**Abhydrolase_3 domain-containing protein (SAOUHSC_00661) in Staphylococcus aureus**

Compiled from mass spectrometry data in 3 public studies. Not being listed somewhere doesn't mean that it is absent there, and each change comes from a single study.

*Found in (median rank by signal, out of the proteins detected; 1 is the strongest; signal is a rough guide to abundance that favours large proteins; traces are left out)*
- cultured cells — #1000 of 1500 (1 study)

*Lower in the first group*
- monensin-resistant mutant 1 vs susceptible parent strain, in Staphylococcus aureus USA300 JE2 strains grown in Mueller-Hinton broth: 1.8x (n=2)
- monensin-resistant mutant 4 vs susceptible parent strain, in Staphylococcus aureus USA300 JE2 strains grown in Mueller-Hinton broth: 1.3x (n=2)

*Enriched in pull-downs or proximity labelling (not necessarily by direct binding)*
- 10 uM ML293 probe vs DMSO, in probe-labelled lysate of Staphylococcus aureus NCTC 8325 cells, enriched on avidin beads: 190x (n=4)
- 1 uM ML293 probe vs DMSO, in probe-labelled lysate of Staphylococcus aureus NCTC 8325 cells, enriched on avidin beads: 31x (n=4)